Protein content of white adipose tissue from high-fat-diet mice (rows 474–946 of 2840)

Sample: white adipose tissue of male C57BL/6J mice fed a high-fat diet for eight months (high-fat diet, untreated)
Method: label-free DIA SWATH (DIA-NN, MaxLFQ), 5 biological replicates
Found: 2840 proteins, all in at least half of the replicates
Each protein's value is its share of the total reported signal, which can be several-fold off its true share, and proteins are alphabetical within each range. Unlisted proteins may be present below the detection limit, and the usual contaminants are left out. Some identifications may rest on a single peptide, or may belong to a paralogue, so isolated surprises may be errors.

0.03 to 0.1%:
Annexin A11 (Anxa11)
Arginase-1 (Arg1)
ATP synthase F(0) complex subunit e, mitochondrial (Atp5me)
V-type proton ATPase subunit E 1 (Atp6v1e1)
Betaine--homocysteine S-methyltransferase 1 (Bhmt)
Carbonic anhydrase 2 (Ca2)
Calcium-regulated heat stable protein 1 (Carhsp1)
Carbonyl reductase [NADPH] 2 (Cbr2)
T-complex protein 1 subunit gamma (Cct3)
Protein canopy homolog 2 (Cnpy2)
NADH-cytochrome b5 reductase 3 (Cyb5r3)
Dehydrogenase/reductase SDR family member 4 (Dhrs4)
Enoyl-CoA delta isomerase 1, mitochondrial (Eci1)
S-formylglutathione hydrolase (Esd)
Heterogeneous nuclear ribonucleoprotein M (Hnrnpm)
Interferon-activable protein 204 (Ifi204)
MICOS complex subunit Mic60 (Immt)
Integrin beta-1 (Itgb1)
L-lactate dehydrogenase B chain (Ldhb)
Acyl-protein thioesterase 1 (Lypla1)
Microfibrillar-associated protein 5 (Mfap5)
Mitochondrial peptide methionine sulfoxide reductase (Msra)
Myeloid-derived growth factor (Mydgf)
Ubiquitin-like protein NEDD8 (Nedd8)
Nucleoside diphosphate kinase A (Nme1)
Ornithine aminotransferase, mitochondrial (Oat)
2-oxoglutarate dehydrogenase complex component E1 (Ogdh)
Osteoclast-stimulating factor 1 (Ostf1)
26S proteasome regulatory subunit 6A (Psmc3)
26S proteasome regulatory subunit 6B (Psmc4)
Large ribosomal subunit protein uL5 (Rpl11)
Small ribosomal subunit protein uS3 (Rps3)
Deoxynucleoside triphosphate triphosphohydrolase SAMHD1 (Samhd1)
Small nuclear ribonucleoprotein Sm D3 (Snrpd3)
SPARC (Sparc)
Serine/arginine-rich splicing factor 2 (Srsf2)
Seminal vesicle secretory protein 3A (Svs3a)
Tropomyosin alpha-3 chain (Tpm3)
Thioredoxin domain-containing protein 5 (Txndc5)
Cytochrome b-c1 complex subunit 8 (Uqcrq)

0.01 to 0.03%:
Actin-binding LIM protein 1 (Ablim1)
Costars family protein ABRACL (Abracl)
3-ketoacyl-CoA thiolase B, peroxisomal (Acaa1b)
Short/branched chain specific acyl-CoA dehydrogenase, mitochondrial (Acadsb)
Acetyl-CoA acetyltransferase, cytosolic (Acat2)
Golgi resident protein GCP60 (Acbd3)
ATP-citrate synthase (Acly)
Cytoplasmic aconitate hydratase (Aco1)
Low molecular weight phosphotyrosine protein phosphatase (Acp1)
Medium-chain acyl-CoA ligase ACSF2, mitochondrial (Acsf2)
Long-chain-fatty-acid--CoA ligase 6 (Acsl6)
Alpha-actinin-4 (Actn4)
Actin-related protein 2 (Actr2)
Actin-related protein 3 (Actr3)
Acylphosphatase-1 (Acyp1)
Acylphosphatase-2 (Acyp2)
Alcohol dehydrogenase class-3 (Adh5)
Hydroxyacid-oxoacid transhydrogenase, mitochondrial (Adhfe1)
Adenosine kinase (Adk)
Afamin (Afm)
Apoptosis-inducing factor 1, mitochondrial (Aifm1)
A-kinase anchor protein 12 (Akap12)
Akap2
Aldose reductase-related protein 2 (Akr1b8)
Estradiol 17 beta-dehydrogenase 5 (Akr1c6)
Aflatoxin B1 aldehyde reductase member 2 (Akr7a2)
Aldehyde dehydrogenase 1A1 (Aldh1a1)
Aldehyde dehydrogenase, cytosolic 1 (Aldh1a7)
Aldehyde dehydrogenase family 3 member A2 (Aldh3a2)
Aldehyde dehydrogenase family 3 member B2 (Aldh3b2)
Delta-1-pyrroline-5-carboxylate dehydrogenase, mitochondrial (Aldh4a1)
4-trimethylaminobutyraldehyde dehydrogenase (Aldh9a1)
Acidic leucine-rich nuclear phosphoprotein 32 family member B (Anp32b)
Acylamino-acid-releasing enzyme (Apeh)
Methylthioribulose-1-phosphate dehydratase (Apip)
Adipocyte plasma membrane-associated protein (Apmap)
Apolipoprotein C-II (Apoc2)
Adenine phosphoribosyltransferase (Aprt)
Coatomer subunit delta (Arcn1)
Rho guanine nucleotide exchange factor 2 (Arhgef2)
Rho guanine nucleotide exchange factor 7 (Arhgef7)
ADP-ribosylation factor-like protein 3 (Arl3)
Actin-related protein 2/3 complex subunit 1B (Arpc1b)
Actin-related protein 2/3 complex subunit 2 (Arpc2)
Actin-related protein 2/3 complex subunit 4 (Arpc4)
Actin-related protein 2/3 complex subunit 5-like protein (Arpc5l)
Ecto-ADP-ribosyltransferase 3 (Art3)
Splicing regulator ARVCF (Arvcf)
Acid ceramidase (Asah1)
Ankyrin repeat and SOCS box protein 6 (Asb6)
ATP synthase F(0) complex subunit f, mitochondrial (Atp5mf)
ATP synthase peripheral stalk subunit b, mitochondrial (Atp5pb)
ATP synthase peripheral stalk subunit F6, mitochondrial (Atp5pf)
V-type proton ATPase catalytic subunit A (Atp6v1a)
V-type proton ATPase subunit B, brain isoform (Atp6v1b2)
Methylglutaconyl-CoA hydratase, mitochondrial (Auh)
Zinc-alpha-2-glycoprotein (Azgp1)
Large proline-rich protein BAG6 (Bag6)
Barrier-to-autointegration factor (Banf1)
2-oxoisovalerate dehydrogenase subunit alpha, mitochondrial (Bckdha)
Biliverdin reductase A (Blvra)
Serine hydrolase BPHL (Bphl)
3'(2'),5'-bisphosphate nucleotidase 1 (Bpnt1)
Basigin (Bsg)
Transcription factor BTF3 homolog 4 (Btf3l4)
Complement C1q subcomponent subunit C (C1qc)
Complement C3 (C3)
Complement component C8 gamma chain (C8g)
Calcyclin-binding protein (Cacybp)
Calnexin (Canx)
Adenylyl cyclase-associated protein 1 (Cap1)
Calpain-2 catalytic subunit (Capn2)
Calpain small subunit 1 (Capns1)
F-actin-capping protein subunit alpha-1 (Capza1)
Carbonyl reductase [NADPH] 3 (Cbr3)
Coiled-coil domain-containing protein 6 (Ccdc6)
T-complex protein 1 subunit beta (Cct2)
T-complex protein 1 subunit delta (Cct4)
T-complex protein 1 subunit zeta (Cct6a)
T-complex protein 1 subunit eta (Cct7)
T-complex protein 1 subunit theta (Cct8)
Cell division control protein 42 homolog (Cdc42)
Cyclin-dependent kinase 4 inhibitor C (Cdkn2c)
Cell adhesion molecule CEACAM10 (Ceacam10)
Carboxylesterase 1F (Ces1f)
Complement factor B (Cfb)
Complement factor H (Cfh)
Complement factor I (Cfi)
MICOS complex subunit Mic19 (Chchd3)
Calcineurin B homologous protein 1 (Chp1)
CDGSH iron-sulfur domain-containing protein 1 (Cisd1)
Tetranectin (Clec3b)
Chloride intracellular channel protein 1 (Clic1)
CAP-Gly domain-containing linker protein 2 (Clip2)
Clathrin light chain B (Cltb)
Clathrin heavy chain 1 (Cltc)
Citramalyl-CoA lyase, mitochondrial (Clybl)
Collagen alpha-1(IV) chain (Col4a1)
Collagen alpha-2(IV) chain (Col4a2)
Coronin-1C (Coro1c)
Carboxypeptidase N subunit 2 (Cpn2)
Carboxypeptidase Q (Cpq)
Carnitine O-palmitoyltransferase 2, mitochondrial (Cpt2)
Protein CREG1 (Creg1)
Cysteine-rich protein 2 (Crip2)
Adapter molecule crk (Crk)
Lambda-crystallin homolog (Cryl1)
Cysteine and glycine-rich protein 1 (Csrp1)
Lysosomal protective protein (Ctsa)
Dipeptidyl peptidase 1 (Ctsc)
Cathepsin Z (Ctsz)
Src substrate cortactin (Cttn)
Cytochrome c1, heme protein, mitochondrial (Cyc1)
Disabled homolog 2 (Dab2)
Aspartate--tRNA ligase, cytoplasmic (Dars1)
DAZ-associated protein 1 (Dazap1)
Lipoamide acyltransferase component of branched-chain alpha-keto acid dehydrogenase complex, mitochondrial (Dbt)
Putative hydrolase DDAH2 (Ddah2)
Dolichyl-diphosphooligosaccharide--protein glycosyltransferase 48 kDa subunit (Ddost)
ATP-dependent RNA helicase DDX19A (Ddx19a)
Probable ATP-dependent RNA helicase DDX5 (Ddx5)
Desmin (Des)
Trans-1,2-dihydrobenzene-1,2-diol dehydrogenase (Dhdh)
DnaJ homolog subfamily A member 2 (Dnaja2)
DnaJ homolog subfamily C member 3 (Dnajc3)
Aspartyl aminopeptidase (Dnpep)
Dihydropyrimidinase-related protein 3 (Dpysl3)
Dual specificity protein phosphatase 3 (Dusp3)
Dynein light chain roadblock-type 1 (Dynlrb1)
Enoyl-CoA hydratase domain-containing protein 3, mitochondrial (Echdc3)
Elongation factor 1-gamma (Eef1g)
EF-hand domain-containing protein D2 (Efhd2)
EH domain-containing protein 1 (Ehd1)
Peroxisomal bifunctional enzyme (Ehhadh)
Eukaryotic translation initiation factor 2A (Eif2a)
Eukaryotic translation initiation factor 2 subunit 1 (Eif2s1)
Eukaryotic translation initiation factor 3 subunit C (Eif3c)
Eukaryotic translation initiation factor 3 subunit F (Eif3f)
Eukaryotic translation initiation factor 4B (Eif4b)
Eukaryotic translation initiation factor 5 (Eif5)
Eukaryotic translation initiation factor 6 (Eif6)
ELAV-like protein 1 (Elavl1)
Ectonucleoside triphosphate diphosphohydrolase 2 (Entpd2)
Band 4.1-like protein 2 (Epb41l2)
Bifunctional epoxide hydrolase 2 (Ephx2)
Endoplasmic reticulum resident protein 44 (Erp44)
Extended synaptotagmin-1 (Esyt1)
Persulfide dioxygenase ETHE1, mitochondrial (Ethe1)
Prothrombin (F2)
Fibulin-5 (Fbln5)
Fibrillin-2 (Fbn2)
Mitochondrial fission 1 protein (Fis1)
Peptidyl-prolyl cis-trans isomerase FKBP3 (Fkbp3)
Filamin-B (Flnb)
Fibronectin (Fn1)
Fascin (Fscn1)
RNA-binding protein FUS (Fus)
Guanidinoacetate N-methyltransferase (Gamt)
Neutral alpha-glucosidase AB (Ganab)
Glyceraldehyde-3-phosphate dehydrogenase, testis-specific (Gapdhs)
Glutamate--cysteine ligase regulatory subunit (Gclm)
Glycine cleavage system H protein, mitochondrial (Gcsh)
Rab GDP dissociation inhibitor alpha (Gdi1)
ATPase GET3 (Get3)
Gamma-glutamyl hydrolase (Ggh)
Glyoxalase domain-containing protein 4 (Glod4)
Glutaredoxin-1 (Glrx)
Glutaredoxin-related protein 5, mitochondrial (Glrx5)
Guanine nucleotide-binding protein G(I)/G(S)/G(T) subunit beta-3 (Gnb3)
Glycine N-methyltransferase (Gnmt)
Protein GOLM2 (Golm2)
Aspartate aminotransferase, cytoplasmic (Got1)
Aspartate aminotransferase, mitochondrial (Got2)
Glycerol-3-phosphate dehydrogenase, mitochondrial (Gpd2)
Transmembrane glycoprotein NMB (Gpnmb)
GrpE protein homolog 1, mitochondrial (Grpel1)
Glutathione synthetase (Gss)
Glutathione S-transferase A4 (Gsta4)
Glutathione S-transferase Mu 2 (Gstm2)
Glutathione S-transferase P 1 (Gstp1)
Glutathione S-transferase theta-1 (Gstt1)
L-gulonolactone oxidase (Gulo)
Beta-glucuronidase (Gusb)
Glycogenin-1 (Gyg1)
Histone H1.4 (H1-4)
GDH/6PGL endoplasmic bifunctional protein (H6pd)
Hyaluronan synthase 1 (Has1)
Hemoglobin subunit beta-2 (Hbb-b2)
Haloacid dehalogenase-like hydrolase domain-containing protein 2 (Hdhd2)
Vigilin (Hdlbp)
Beta-hexosaminidase subunit alpha (Hexa)
Beta-hexosaminidase subunit beta (Hexb)
Adenosine 5'-monophosphoramidase HINT2 (Hint2)
Hexokinase-1 (Hk1)
High mobility group protein B1 (Hmgb1)
High mobility group protein B3 (Hmgb3)
Hydroxymethylglutaryl-CoA lyase, mitochondrial (Hmgcl)
Hydroxymethylglutaryl-CoA synthase, mitochondrial (Hmgcs2)
Heterogeneous nuclear ribonucleoprotein A0 (Hnrnpa0)
Heterogeneous nuclear ribonucleoprotein A1 (Hnrnpa1)
Heterogeneous nuclear ribonucleoprotein F (Hnrnpf)
Heterogeneous nuclear ribonucleoprotein L (Hnrnpl)
Hypoxanthine-guanine phosphoribosyltransferase (Hprt1)
11-beta-hydroxysteroid dehydrogenase 1 (Hsd11b1)
(3R)-3-hydroxyacyl-CoA dehydrogenase (Hsd17b8)
Hydroxysteroid dehydrogenase-like protein 2 (Hsdl2)
Heat shock 70 kDa protein 12A (Hspa12a)
Heat shock 70 kDa protein 4 (Hspa4)
Isoamyl acetate-hydrolyzing esterase 1 homolog (Iah1)
Ica
Interleukin-1 receptor accessory protein (Il1rap)
Scaffold protein ILK (Ilk)
Inositol monophosphatase 1 (Impa1)
Inosine-5'-monophosphate dehydrogenase 1 (Impdh1)
Inosine-5'-monophosphate dehydrogenase 2 (Impdh2)
Ras GTPase-activating-like protein IQGAP1 (Iqgap1)
Ubiquitin-like protein ISG15 (Isg15)
Isochorismatase domain-containing protein 1 (Isoc1)
Isochorismatase domain-containing protein 2A (Isoc2a)
Inter alpha-trypsin inhibitor, heavy chain 4 (Itih4)
Inosine triphosphate pyrophosphatase (Itpa)
Far upstream element-binding protein 2 (Khsrp)
Keratin, type I cytoskeletal 19 (Krt19)
Keratin, type II cytoskeletal 7 (Krt7)
Keratin, type II cytoskeletal 8 (Krt8)
Lysosome-associated membrane glycoprotein 1 (Lamp1)
Lysosome-associated membrane glycoprotein 2 (Lamp2)
LIM and senescent cell antigen-like-containing domain protein 1 (Lims1)
Lon protease homolog, mitochondrial (Lonp1)
Lipoma-preferred partner homolog (Lpp)
Prolow-density lipoprotein receptor-related protein 1 (Lrp1)
Leucine-rich repeat-containing protein 59 (Lrrc59)
U6 snRNA-associated Sm-like protein LSm3 (Lsm3)
Microtubule-associated protein 1A (Map1a)
Microtubule-associated protein 4 (Map4)
S-adenosylmethionine synthase isoform type-2 (Mat2a)
Methylcrotonoyl-CoA carboxylase subunit alpha, mitochondrial (Mccc1)
Mast cell protease 4 (Mcpt4)
Magnesium-dependent phosphatase 1 (Mdp1)
Enoyl-[acyl-carrier-protein] reductase, mitochondrial (Mecr)
[F-actin]-monooxygenase MICAL3 (Mical3)
Adenylyltransferase and sulfurtransferase MOCS3 (Mocs3)
Macrophage mannose receptor 1 (Mrc1)
S-methyl-5'-thioadenosine phosphorylase (Mtap)
Mitochondrial amidoxime reducing component 2 (Mtarc2)
ATP synthase F(0) complex subunit 8 (Mtatp8)
C-1-tetrahydrofolate synthase, cytoplasmic (Mthfd1)
Myotrophin (Mtpn)
Major vault protein (Mvp)
Myosin-4 (Myh4)
Myosin-9 (Myh9)
Myosin light chain 1/3, skeletal muscle isoform (Myl1)
Myosin regulatory light polypeptide 9 (Myl9)
Naca
Gamma-soluble NSF attachment protein (Napg)
NADH dehydrogenase [ubiquinone] 1 alpha subcomplex subunit 10, mitochondrial (Ndufa10)
NADH dehydrogenase [ubiquinone] 1 alpha subcomplex subunit 13 (Ndufa13)
NADH dehydrogenase [ubiquinone] 1 alpha subcomplex subunit 2 (Ndufa2)
NADH dehydrogenase [ubiquinone] 1 alpha subcomplex subunit 8 (Ndufa8)
NADH dehydrogenase [ubiquinone] 1 beta subcomplex subunit 4 (Ndufb4)
NADH dehydrogenase [ubiquinone] iron-sulfur protein 3, mitochondrial (Ndufs3)
NADH dehydrogenase [ubiquinone] iron-sulfur protein 4, mitochondrial (Ndufs4)
NADH dehydrogenase [ubiquinone] iron-sulfur protein 6, mitochondrial (Ndufs6)
E3 ubiquitin-protein ligase NEDD4 (Nedd4)
Neurofilament light polypeptide (Nefl)
Protein NipSnap homolog 1 (Nipsnap1)
Neurolysin, mitochondrial (Nln)
Non-POU domain-containing octamer-binding protein (Nono)
NPC intracellular cholesterol transporter 2 (Npc2)
Nucleophosmin (Npm1)
Atrial natriuretic peptide receptor 3 (Npr3)
Neuroplastin (Nptn)
5'(3')-deoxyribonucleotidase, cytosolic type (Nt5c)
Nucleobindin-1 (Nucb1)
Nucleobindin-2 (Nucb2)
ADP-sugar pyrophosphatase (Nudt5)
Obg-like ATPase 1 (Ola1)
Alpha-1-acid glycoprotein 1 (Orm1)
Ubiquitin thioesterase OTUB1 (Otub1)
Oxidation resistance protein 1 (Oxr1)
Proliferation-associated protein 2G4 (Pa2g4)
Platelet-activating factor acetylhydrolase IB subunit beta (Pafah1b1)
Serine/threonine-protein kinase PAK 2 (Pak2)
Palmdelphin (Palmd)
Protein mono-ADP-ribosyltransferase PARP14 (Parp14)
Poly(rC)-binding protein 2 (Pcbp2)
Propionyl-CoA carboxylase beta chain, mitochondrial (Pccb)
Procollagen C-endopeptidase enhancer 1 (Pcolce)
Prenylcysteine oxidase 1 (Pcyox1)
Programmed cell death 6-interacting protein (Pdcd6ip)
Pyruvate dehydrogenase protein X component, mitochondrial (Pdhx)
PDZ and LIM domain protein 1 (Pdlim1)
PDZ and LIM domain protein 7 (Pdlim7)
Pyridoxal kinase (Pdxk)
Xaa-Pro dipeptidase (Pepd)
Peroxisomal biogenesis factor 19 (Pex19)
Phosphoglucomutase-1 (Pgm1)
Glycerol-3-phosphate phosphatase (Pgp)
Phospholipase A and acyltransferase 3 (Plaat3)
Putative phospholipase B-like 2 (Plbd2)
1-phosphatidylinositol 4,5-bisphosphate phosphodiesterase delta-1 (Plcd1)
Plectin (Plec)
Serum paraoxonase/lactonase 3 (Pon3)
Periostin (Postn)
Protein phosphatase 1 regulatory subunit 7 (Ppp1r7)
Serine/threonine-protein phosphatase 2A 65 kDa regulatory subunit A alpha isoform (Ppp2r1a)
Palmitoyl-protein thioesterase 1 (Ppt1)
Pre-mRNA-processing factor 19 (Prpf19)
Prostamide/prostaglandin F synthase (Prxl2b)
Prosaposin (Psap)
Proteasome subunit alpha type-3 (Psma3)
Proteasome subunit beta type-1 (Psmb1)
Proteasome subunit beta type-6 (Psmb6)
Proteasome subunit beta type-7 (Psmb7)
Proteasome subunit beta type-8 (Psmb8)
26S proteasome regulatory subunit 4 (Psmc1)
26S proteasome regulatory subunit 7 (Psmc2)
26S proteasome regulatory subunit 8 (Psmc5)
26S proteasome regulatory subunit 10B (Psmc6)
26S proteasome non-ATPase regulatory subunit 14 (Psmd14)
26S proteasome non-ATPase regulatory subunit 4 (Psmd4)
26S proteasome non-ATPase regulatory subunit 8 (Psmd8)
Proteasome activator complex subunit 2 (Psme2)
Prostaglandin reductase 2 (Ptgr2)
Tyrosine-protein phosphatase non-receptor type 6 (Ptpn6)
6-pyruvoyl tetrahydrobiopterin synthase (Pts)
Transcriptional regulator protein Pur-beta (Purb)
Glycogen phosphorylase, brain form (Pygb)
Dihydropteridine reductase (Qdpr)
Ras-related protein Rab-10 (Rab10)
Ras-related protein Rab-18 (Rab18)
Rab1A
Ras-related protein Rab-2A (Rab2a)
UV excision repair protein RAD23 homolog B (Rad23b)
Ran-specific GTPase-activating protein (Ranbp1)
RNA-binding protein 3 (Rbm3)
RNA-binding protein 39 (Rbm39)
RNA binding motif protein, X-linked-like-1 (Rbmxl1)
Reticulocalbin-3 (Rcn3)
Radixin (Rdx)
Ribulose-phosphate 3-epimerase (Rpe)
Large ribosomal subunit protein uL1 (Rpl10a)
Large ribosomal subunit protein eL13 (Rpl13)
Large ribosomal subunit protein eL27 (Rpl27)
Large ribosomal subunit protein uL15 (Rpl27a)
Large ribosomal subunit protein eL33 (Rpl35a)
Large ribosomal subunit protein eL38 (Rpl38)
Large ribosomal subunit protein uL18 (Rpl5)
Large ribosomal subunit protein eL6 (Rpl6)
Large ribosomal subunit protein uL6 (Rpl9)
Large ribosomal subunit protein uL10 (Rplp0)
Small ribosomal subunit protein eS10 (Rps10)
Small ribosomal subunit protein uS17 (Rps11)
Small ribosomal subunit protein uS15 (Rps13)
Small ribosomal subunit protein uS11 (Rps14)
Small ribosomal subunit protein uS8 (Rps15a)
Small ribosomal subunit protein eS17 (Rps17)
Small ribosomal subunit protein uS13 (Rps18)
Small ribosomal subunit protein uS5 (Rps2)
Small ribosomal subunit protein uS12 (Rps23)
Small ribosomal subunit protein uS14 (Rps29)
Small ribosomal subunit protein eS1 (Rps3a)
Small ribosomal subunit protein eS8 (Rps8)
Small ribosomal subunit protein uS4 (Rps9)
Ras-related protein R-Ras (Rras)
Ribosome-binding protein 1 (Rrbp1)
RNA-splicing ligase RtcB homolog (Rtcb)
RuvB-like 1 (Ruvbl1)
RuvB-like 2 (Ruvbl2)
Protein S100-A13 (S100a13)
Protein S100-A9 (S100a9)
Serine--tRNA ligase, cytoplasmic (Sars1)
Secernin-3 (Scrn3)
Protein transport protein Sec31A (Sec31a)
Septin-9 (Septin9)
Serine protease inhibitor A3M (Serpina3m)
Serpin B6 (Serpinb6)
Protein SET (Set)
Splicing factor 3B subunit 1 (Sf3b1)
Splicing factor, proline- and glutamine-rich (Sfpq)
Small glutamine-rich tetratricopeptide repeat-containing protein alpha (Sgta)
S-phase kinase-associated protein 1 (Skp1)
Neutral amino acid transporter B(0) (Slc1a5)
Electrogenic aspartate/glutamate antiporter SLC25A13, mitochondrial (Slc25a13)
Solute carrier family 25 member 3 (Slc25a3)
ADP/ATP translocase 1 (Slc25a4)
Long-chain fatty acid transport protein 1 (Slc27a1)
Staphylococcal nuclease domain-containing protein 1 (Snd1)
Small nuclear ribonucleoprotein E (Snrpe)
Small nuclear ribonucleoprotein G (Snrpg)
Beta-1-syntrophin (Sntb1)
Sorting nexin-12 (Snx12)
Sorting nexin-2 (Snx2)
Sorting nexin-6 (Snx6)
Cytospin-B (Specc1)
Serine protease inhibitor Kazal-type 1 (Spink1)
Serine/arginine-rich splicing factor 7 (Srsf7)
Translocon-associated protein subunit alpha (Ssr1)
Syntaxin-binding protein 2 (Stxbp2)
TAR DNA-binding protein 43 (Tardbp)
TBC1 domain family member 13 (Tbc1d13)
TBC1 domain family member 15 (Tbc1d15)
Tubulin-specific chaperone A (Tbca)
Protein-glutamine gamma-glutamyltransferase 2 (Tgm2)
Thrombospondin-1 (Thbs1)
Thyroid hormone-inducible hepatic protein (Thrsp)
Mitochondrial import inner membrane translocase subunit Tim13 (Timm13)
Tubulointerstitial nephritis antigen-like (Tinagl1)
Talin-2 (Tln2)
Tropomodulin-3 (Tmod3)
Thymosin beta-4 (Tmsb4x)
Target of Myb1 membrane trafficking protein (Tom1)
Tumor protein D52 (Tpd52)
Tumor protein D54 (Tpd52l2)
Tropomyosin alpha-1 chain (Tpm1)
Tropomyosin beta chain (Tpm2)
Tropomyosin alpha-4 chain (Tpm4)
Tripeptidyl-peptidase 1 (Tpp1)
Titin (Ttn)
Tubulin beta-4A chain (Tubb4a)
Tubulin beta-6 chain (Tubb6)
Twinfilin-1 (Twf1)
Ubiquitin-like modifier-activating enzyme 1 (Uba1)
SUMO-conjugating enzyme UBC9 (Ube2i)
Ubiquitin-conjugating enzyme E2 K (Ube2k)
Ubiquitin carboxyl-terminal hydrolase isozyme L1 (Uchl1)
UTP--glucose-1-phosphate uridylyltransferase (Ugp2)
Ubiquitin carboxyl-terminal hydrolase 47 (Usp47)
Vesicle-associated membrane protein-associated protein A (Vapa)
Vitronectin (Vtn)
Tryptophan--tRNA ligase, cytoplasmic (Wars1)
Synaptobrevin homolog YKT6 (Ykt6)
14-3-3 protein theta (Ywhaq)